EMC7, Endoplasmic reticulum membrane protein complex subunit 7 in Bos taurus [A5PJA8]

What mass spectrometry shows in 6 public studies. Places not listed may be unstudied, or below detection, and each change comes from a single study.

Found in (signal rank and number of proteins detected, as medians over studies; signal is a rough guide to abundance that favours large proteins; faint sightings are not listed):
myoblasts; no. 1100 of 4800 (1 study)
granulosa cells; no. 1400 of 4100 (1 study)
kidney; no. 2000 of 5200 (1 study)
blastocyst; no. 1400 of 2300 (1 study)
anterior pituitary; no. 2300 of 3800 (1 study)
arcuate nucleus; no. 2900 of 4300 (1 study)